## APZ42_033595 (Ubiquitin modifier-activating enzyme 1) in Daphnia magna

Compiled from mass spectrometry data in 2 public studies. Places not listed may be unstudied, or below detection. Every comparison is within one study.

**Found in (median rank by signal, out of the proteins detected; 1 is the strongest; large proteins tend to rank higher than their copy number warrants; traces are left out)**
- whole organism; rank 160 of 2300 (1 study)
- whole body; rank 470 of 4400 (1 study)
- gut; rank 570 of 5000 (1 study)